Proteome of mouse CD4+ T cells activated with anti-CD3, with or without anti-CD2 antibody (1 to 236 of 7093)

CD4+ T cells from mice were stimulated in culture with immobilised anti-CD3 antibody, either alone or together with an antibody against CD2, and then profiled as whole-cell lysates. CD2 is a surface adhesion and costimulatory receptor on T cells; in mice it binds CD48 and supports T cell activation alongside the T cell receptor signal. This page pools both culture conditions to show what these cells contain overall.

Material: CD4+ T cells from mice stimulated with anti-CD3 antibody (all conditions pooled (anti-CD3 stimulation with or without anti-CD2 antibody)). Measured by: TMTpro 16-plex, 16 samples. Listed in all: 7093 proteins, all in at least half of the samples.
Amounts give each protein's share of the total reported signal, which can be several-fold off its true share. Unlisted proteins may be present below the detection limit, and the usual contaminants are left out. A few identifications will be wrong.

1. Actb Actin, cytoplasmic 1 [0.63%]
2. Myh9 Myosin-9 [0.53%]
3. H2bc7/H2bc12/H2bc3/… Histone H2B type 1-F/J/L [0.46%]
4. Tln1 Talin-1 [0.31%]
5. Hspa8 Heat shock cognate 71 kDa protein [0.3%]
6. Flna Filamin-A [0.3%]
7. Hsp90ab1 Heat shock protein HSP 90-beta [0.28%]
8. Plec Plectin [0.28%]
9. H4c1 Histone H4 [0.26%]
10. Eef2 Elongation factor 2 [0.26%]
11. Gapdh Glyceraldehyde-3-phosphate dehydrogenase [0.25%]
12. Eef1a1 Elongation factor 1-alpha 1 [0.25%]
13. Dync1h1 Cytoplasmic dynein 1 heavy chain 1 [0.25%]
14. Hnrnpu Heterogeneous nuclear ribonucleoprotein U [0.23%]
15. Lcp1 Plastin-2 [0.22%]
16. Msn Moesin [0.21%]
17. Hnrnpm Heterogeneous nuclear ribonucleoprotein M [0.2%]
18. Ncl Nucleolin [0.2%]
19. Lmnb1 Lamin-B1 [0.19%]
20. Atp5f1a ATP synthase F(1) complex subunit alpha, mitochondrial [0.19%]
21. Numa1 Nuclear mitotic apparatus protein 1 [0.17%]
22. Sptan1 Spectrin alpha chain, non-erythrocytic 1 [0.17%]
23. H1-3 Histone H1.3 [0.17%]
24. Iqgap1 Ras GTPase-activating-like protein IQGAP1 [0.17%]
25. Ranbp2 E3 SUMO-protein ligase RanBP2 [0.17%]
26. Snrnp200 U5 small nuclear ribonucleoprotein 200 kDa helicase [0.17%]
27. Top2b DNA topoisomerase 2-beta [0.17%]
28. Sptbn1 Spectrin beta chain, non-erythrocytic 1 [0.17%]
29. Atp5f1b ATP synthase F(1) complex catalytic subunit beta, mitochondrial [0.16%]
30. Tuba1b Tubulin alpha-1B chain [0.16%]
31. Ptprc Receptor-type tyrosine-protein phosphatase C [0.16%]
32. Tubb4b Tubulin beta-4B chain [0.16%]
33. Prpf8 Pre-mRNA-processing-splicing factor 8 [0.16%]
34. Cltc Clathrin heavy chain 1 [0.16%]
35. Tpr Nucleoprotein TPR [0.16%]
36. Anxa6 Annexin [0.15%]
37. Pdia3 Protein disulfide-isomerase A3 [0.15%]
38. Actn4 Alpha-actinin-4 [0.15%]
39. Eno1 Alpha-enolase [0.15%]
40. Hspa5 Endoplasmic reticulum chaperone BiP [0.15%]
41. Uba1 Ubiquitin-like modifier-activating enzyme 1 [0.14%]
42. Pkm Pyruvate kinase PKM [0.14%]
43. Vim Vimentin [0.14%]
44. Smchd1 Structural maintenance of chromosomes flexible hinge domain-containing protein 1 [0.14%]
45. Fasn Fatty acid synthase [0.14%]
46. Hnrnpl Heterogeneous nuclear ribonucleoprotein L [0.14%]
47. Hspd1 60 kDa heat shock protein, mitochondrial [0.14%]
48. Hspa9 Stress-70 protein, mitochondrial [0.14%]
49. Npm1 Nucleophosmin [0.14%]
50. Dock2 Dedicator of cytokinesis protein 2 [0.14%]
51. Ppia Peptidyl-prolyl cis-trans isomerase A [0.14%]
52. Vcp Transitional endoplasmic reticulum ATPase [0.13%]
53. Coro1a Coronin-1A [0.13%]
54. Hspa4 Heat shock 70 kDa protein 4 [0.13%]
55. Stat1 Signal transducer and activator of transcription 1 [0.13%]
56. Ddx5 Probable ATP-dependent RNA helicase DDX5 [0.13%]
57. Hsp90b1 Endoplasmin [0.13%]
58. Eprs1 Bifunctional glutamate/proline--tRNA ligase [0.13%]
59. Hnrnpa2b1 Heterogeneous nuclear ribonucleoproteins A2/B1 [0.13%]
60. Cct8 T-complex protein 1 subunit theta [0.13%]
61. Cct5 T-complex protein 1 subunit epsilon [0.12%]
62. Hnrnpa3 Heterogeneous nuclear ribonucleoprotein A3 [0.12%]
63. Eif4a1 Eukaryotic initiation factor 4A-I [0.12%]
64. Pdia4 Protein disulfide-isomerase A4 [0.12%]
65. Uggt1 UDP-glucose:glycoprotein glucosyltransferase 1 [0.12%]
66. Pfn1 Profilin-1 [0.12%]
67. Samhd1 Deoxynucleoside triphosphate triphosphohydrolase SAMHD1 [0.12%]
68. Smc3 Structural maintenance of chromosomes protein 3 [0.12%]
69. Smc1a Structural maintenance of chromosomes protein 1A [0.12%]
70. Hsp90aa1 Heat shock protein HSP 90-alpha [0.11%]
71. Dhx9 ATP-dependent RNA helicase A [0.11%]
72. Stip1 Stress-induced-phosphoprotein 1 [0.11%]
73. Pabpc1 Polyadenylate-binding protein 1 [0.11%]
74. Baz1b Tyrosine-protein kinase BAZ1B [0.11%]
75. Hnrnpk Heterogeneous nuclear ribonucleoprotein K [0.11%]
76. Lta4h Leukotriene A-4 hydrolase [0.11%]
77. Tcof1 Treacle protein [0.11%]
78. Eif3a Eukaryotic translation initiation factor 3 subunit A [0.11%]
79. Cap1 Adenylyl cyclase-associated protein 1 [0.11%]
80. Cand1 Cullin-associated NEDD8-dissociated protein 1 [0.11%]
81. Gcn1 Stalled ribosome sensor GCN1 [0.11%]
82. Rpl3 Large ribosomal subunit protein uL3 [0.11%]
83. Lrpprc Leucine-rich PPR motif-containing protein, mitochondrial [0.11%]
84. Ddx21 Nucleolar RNA helicase 2 [0.11%]
85. Slc25a5 ADP/ATP translocase 2 [0.11%]
86. Canx Calnexin [0.11%]
87. Atp1a1 Sodium/potassium-transporting ATPase subunit alpha-1 [0.1%]
88. Rrbp1 Ribosome-binding protein 1 [0.1%]
89. Ddb1 DNA damage-binding protein 1 [0.1%]
90. H2ax Histone H2AX [0.1%]
91. Dnmt1 DNA (cytosine-5)-methyltransferase 1 [0.1%]
92. Mdh2 Malate dehydrogenase, mitochondrial [0.1%]
93. Gvin1 Interferon-induced very large GTPase 1 [0.1%]
94. Flnb Filamin-B [0.1%]
95. Mki67 Proliferation marker protein Ki-67 [0.1%]
96. Wdr1 WD repeat-containing protein 1 [0.1%]
97. Cct7 T-complex protein 1 subunit eta [0.099%]
98. Ahnak AHNAK nucleoprotein [0.099%]
99. Ldha L-lactate dehydrogenase A chain [0.099%]
100. Supt16h FACT complex subunit SPT16 [0.099%]
101. Mybbp1a Myb-binding protein 1A [0.098%]
102. Chd4 Chromodomain-helicase-DNA-binding protein 4 [0.098%]
103. Rpl4 Large ribosomal subunit protein uL4 [0.097%]
104. Macf1 Microtubule-actin cross-linking factor 1, isoforms 1/2/3/4 [0.097%]
105. Itgb2 Integrin beta-2 [0.097%]
106. Cct4 T-complex protein 1 subunit delta [0.097%]
107. Rps3 Small ribosomal subunit protein uS3 [0.096%]
108. Sf3b3 Splicing factor 3B subunit 3 [0.096%]
109. Cct3 T-complex protein 1 subunit gamma [0.095%]
110. H3c2 Histone H3.2 [0.093%]
111. Eif4g1 Eukaryotic translation initiation factor 4, gamma 1 [0.093%]
112. Ptbp1 Polypyrimidine tract-binding protein 1 [0.092%]
113. Hk1 Hexokinase-1 [0.092%]
114. Hp1bp3 Heterochromatin protein 1-binding protein 3 [0.092%]
115. Cct2 T-complex protein 1 subunit beta [0.092%]
116. Actr3 Actin-related protein 3 [0.092%]
117. Mthfd1 C-1-tetrahydrofolate synthase, cytoplasmic [0.091%]
118. Cfl1 Cofilin-1 [0.091%]
119. Tkt Transketolase [0.091%]
120. Dhx15 ATP-dependent RNA helicase DHX15 [0.091%]
121. Smarca5 SWI/SNF-related matrix-associated actin-dependent regulator of chromatin subfamily A member 5 [0.089%]
122. Ssb Lupus La protein homolog [0.089%]
123. Nup210 Nuclear pore membrane glycoprotein 210 [0.089%]
124. Tcp1 T-complex protein 1 subunit alpha [0.089%]
125. Taldo1 Transaldolase [0.088%]
126. Hnrnpul2 Heterogeneous nuclear ribonucleoprotein U-like protein 2 [0.087%]
127. Trim28 Transcription intermediary factor 1-beta [0.087%]
128. Smarcc2 SWI/SNF complex subunit SMARCC2 [0.087%]
129. Ahcy Adenosylhomocysteinase [0.086%]
130. Fubp1 Far upstream element-binding protein 1 [0.086%]
131. Gimap4 GTPase IMAP family member 4 [0.085%]
132. Eftud2 116 kDa U5 small nuclear ribonucleoprotein component [0.084%]
133. P4hb Protein disulfide-isomerase [0.084%]
134. Immt MICOS complex subunit Mic60 [0.084%]
135. Mthfd1l Monofunctional C1-tetrahydrofolate synthase, mitochondrial [0.084%]
136. Arhgef1 Rho guanine nucleotide exchange factor 1 [0.084%]
137. Polr2a DNA-directed RNA polymerase II subunit RPB1 [0.084%]
138. Eef1g Elongation factor 1-gamma [0.083%]
139. Copa Coatomer subunit alpha [0.083%]
140. Slc25a3 Solute carrier family 25 member 3 [0.083%]
141. Rps2 Small ribosomal subunit protein uS5 [0.083%]
142. Top2a DNA topoisomerase 2-alpha [0.083%]
143. Sfpq Splicing factor, proline- and glutamine-rich [0.083%]
144. Smc2 Structural maintenance of chromosomes protein 2 [0.083%]
145. Hcfc1 Host cell factor 1 [0.082%]
146. Actr2 Actin-related protein 2 [0.082%]
147. Srrm2 Serine/arginine repetitive matrix protein 2 [0.081%]
148. Mcm3 DNA replication licensing factor MCM3 [0.08%]
149. Hadha Trifunctional enzyme subunit alpha, mitochondrial [0.08%]
150. Rnf213 E3 ubiquitin-protein ligase RNF213 [0.08%]
151. Cct6a T-complex protein 1 subunit zeta [0.08%]
152. Gbp2 Guanylate-binding protein 2 [0.079%]
153. Pgk1 Phosphoglycerate kinase 1 [0.079%]
154. Rps4x Small ribosomal subunit protein eS4 [0.079%]
155. Glud1 Glutamate dehydrogenase 1, mitochondrial [0.079%]
156. Rpl7 Large ribosomal subunit protein uL30 [0.078%]
157. Rps27a Ubiquitin-ribosomal protein eS31 fusion protein [0.078%]
158. Cnot1 CCR4-NOT transcription complex subunit 1 [0.078%]
159. Aldoa Fructose-bisphosphate aldolase A [0.078%]
160. Gart Trifunctional purine biosynthetic protein adenosine-3 [0.078%]
161. Snd1 Staphylococcal nuclease domain-containing protein 1 [0.077%]
162. Aco2 Aconitate hydratase, mitochondrial [0.077%]
163. Mcm6 DNA replication licensing factor MCM6 [0.077%]
164. Itgal Integrin alpha-L [0.077%]
165. Nup93 Nuclear pore complex protein Nup93 [0.077%]
166. Rcc2 Protein RCC2 [0.077%]
167. Got2 Aspartate aminotransferase, mitochondrial [0.076%]
168. Actn1 Alpha-actinin-1 [0.076%]
169. Rack1 Small ribosomal subunit protein RACK1 [0.076%]
170. Pa2g4 Proliferation-associated protein 2G4 [0.076%]
171. Kpnb1 Importin subunit beta-1 [0.076%]
172. Parp1 Poly [ADP-ribose] polymerase [0.076%]
173. Ddx46 Probable ATP-dependent RNA helicase DDX46 [0.076%]
174. Pcbp1 Poly(rC)-binding protein 1 [0.075%]
175. Psmd1 26S proteasome non-ATPase regulatory subunit 1 [0.075%]
176. Cyfip2 Cytoplasmic FMR1-interacting protein 2 [0.075%]
177. Pds5a Sister chromatid cohesion protein PDS5 homolog A [0.075%]
178. Acly ATP-citrate synthase [0.074%]
179. Erap1 Endoplasmic reticulum aminopeptidase 1 [0.074%]
180. Top1 DNA topoisomerase 1 [0.074%]
181. Myl12b Myosin regulatory light chain 12B [0.074%]
182. Arpc2 Actin-related protein 2/3 complex subunit 2 [0.074%]
183. Ddx3x/D1Pas1 ATP-dependent RNA helicase DDX3X [0.073%]
184. Atp2a3 Sarcoplasmic/endoplasmic reticulum calcium ATPase 3 [0.073%]
185. Prrc2c Protein PRRC2C [0.072%]
186. Rpn1 Dolichyl-diphosphooligosaccharide--protein glycosyltransferase subunit 1 [0.072%]
187. Nsun2 RNA cytosine C(5)-methyltransferase NSUN2 [0.072%]
188. Ifi47 GTP-binding protein [0.072%]
189. Kif5b Kinesin-1 heavy chain [0.072%]
190. Nolc1 Nucleolar and coiled-body phosphoprotein 1 [0.071%]
191. Hsph1 Heat shock protein 105 kDa [0.071%]
192. Dpysl2 Dihydropyrimidinase-related protein 2 [0.071%]
193. Ptpn6 Tyrosine-protein phosphatase non-receptor type 6 [0.071%]
194. Nop56 Nucleolar protein 56 [0.071%]
195. Cad Multifunctional protein CAD [0.071%]
196. Tpm3 Tropomyosin 3, gamma [0.071%]
197. Rps3a Small ribosomal subunit protein eS1 [0.07%]
198. Sf3b1 Splicing factor 3B subunit 1 [0.07%]
199. Gdi2 Rab GDP dissociation inhibitor beta [0.07%]
200. Nme2 Nucleoside diphosphate kinase B [0.07%]
201. Pcna Proliferating cell nuclear antigen [0.07%]
202. Mdh1 Malate dehydrogenase, cytoplasmic [0.07%]
203. Mcm2 DNA replication licensing factor MCM2 [0.07%]
204. Fmnl1 Formin-like protein 1 [0.07%]
205. Ruvbl2 RuvB-like 2 [0.07%]
206. Atic Bifunctional purine biosynthesis protein ATIC [0.069%]
207. Copb2 Coatomer subunit beta' [0.069%]
208. Mtrex Exosome RNA helicase MTR4 [0.069%]
209. Ipo5 Importin-5 [0.069%]
210. Cse1l Exportin-2 [0.069%]
211. Nsf Vesicle-fusing ATPase [0.068%]
212. Pdcd11 Protein RRP5 homolog [0.068%]
213. Mcm5 DNA replication licensing factor MCM5 [0.068%]
214. Acin1 Apoptotic chromatin condensation inducer in the nucleus [0.068%]
215. Ezr Ezrin [0.068%]
216. Gpi Glucose-6-phosphate isomerase [0.067%]
217. Tagln2 Transgelin-2 [0.067%]
218. Pak2 Serine/threonine-protein kinase PAK 2 [0.067%]
219. Ywhae 14-3-3 protein epsilon [0.067%]
220. Pds5b Sister chromatid cohesion protein PDS5 homolog B [0.067%]
221. Hdlbp Vigilin [0.067%]
222. Ubtf Nucleolar transcription factor 1 [0.067%]
223. Fkbp4 Peptidyl-prolyl cis-trans isomerase FKBP4 [0.067%]
224. Zap70 Tyrosine-protein kinase ZAP-70 [0.066%]
225. Capn1 Calpain-1 catalytic subunit [0.066%]
226. Fermt3 Fermitin family homolog 3 [0.066%]
227. Supt5h Transcription elongation factor SPT5 [0.066%]
228. Hnrnpf Heterogeneous nuclear ribonucleoprotein F [0.066%]
229. Tufm Elongation factor Tu, mitochondrial [0.066%]
230. Thrap3 Thyroid hormone receptor-associated protein 3 [0.066%]
231. Uqcrc2 Cytochrome b-c1 complex subunit 2, mitochondrial [0.066%]
232. Trap1 Heat shock protein 75 kDa, mitochondrial [0.066%]
233. Lars1 Leucine--tRNA ligase, cytoplasmic [0.066%]
234. Dock10 Dedicator of cytokinesis protein 10 [0.066%]
235. Dock8 Dedicator of cytokinesis protein 8 [0.065%]
236. Calr Calreticulin [0.065%]

The most abundant proteins are cytoskeletal and adhesion components such as cytoplasmic actin, non-muscle myosin-9, talin-1, filamin-A and plectin, along with chaperones, histones and translation factors. Leukocyte-specific proteins, including the phosphatase CD45 (Ptprc), plastin-2 (Lcp1) and the lymphocyte Rac activator Dock2, also rank high, as expected for T cells. Because both stimulation conditions are pooled, the ranking reflects activated T cells in general rather than the effect of CD2 engagement.